# GEO09033p1 (BcDNA:LP01642), Drosophila melanogaster [Q9VYV6]

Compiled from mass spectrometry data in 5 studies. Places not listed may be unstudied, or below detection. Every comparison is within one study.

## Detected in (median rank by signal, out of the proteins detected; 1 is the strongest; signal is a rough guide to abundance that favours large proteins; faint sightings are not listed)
* prepupa | rank 310 of 6900 (1 study)
* larva | rank 890 of 5100 (2 studies, 840 to 940)
* head | rank 4000 of 6200 (2 studies, 3700 to 4300)

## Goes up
* salm knockdown vs wild type — indirect flight muscles of adult Drosophila melanogaster — 1.9-fold (n=2)

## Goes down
* heterozygous dilp1 mutation vs mtDNA mutator alone — whole third instar Drosophila melanogaster larvae — 2.9-fold (n=4)